== Polyadenylate-binding protein (PABPC1) in Gallus gallus ==

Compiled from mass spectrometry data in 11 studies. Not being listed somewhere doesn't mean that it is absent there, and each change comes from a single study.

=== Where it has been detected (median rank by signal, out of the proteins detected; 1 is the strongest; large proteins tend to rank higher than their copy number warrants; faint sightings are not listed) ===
• DT40 cells	#69 of 5100 (2 studies, 39 to 99)
• bursa of Fabricius (Gallus gallus with Reticuloendotheliosis virus)	#140 of 5600 (1 study)
• chondrogenic micromass culture	#170 of 5900 (1 study)
• brain	#180 of 6300 (1 study)
• liver	#180 of 3300 (2 studies, 160 to 200)
• midbrain	#290 of 5800 (1 study)
• embryonic fibroblasts	#190 of 2300 (1 study)
• skeletal muscle	#210 of 1000 (1 study)

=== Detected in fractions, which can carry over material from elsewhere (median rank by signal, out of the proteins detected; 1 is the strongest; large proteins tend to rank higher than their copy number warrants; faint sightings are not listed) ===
• DT40 cells, chromatin	#230 of 4200 (1 study)

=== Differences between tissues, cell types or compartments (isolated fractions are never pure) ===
• Gallus gallus embryo cells; migrasomes (collagen) vs cell body: 1.8× lower (n=3)
• Gallus gallus embryo cells; migrasomes (trypsin) vs cell body: 1.9× lower (n=2)

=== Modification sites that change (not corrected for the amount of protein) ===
• S636 phosphorylation (A0A1D5NYB2): chicken embryos (blastoderm); diapause (cold storage at 16 °C for about a week) vs fresh: 1.3× higher (n=3)
• S636 phosphorylation (A0A1D5NYB2): chicken embryos (blastoderm); 4 h incubation at 37.8 °C vs diapause: 1.3× lower (n=3)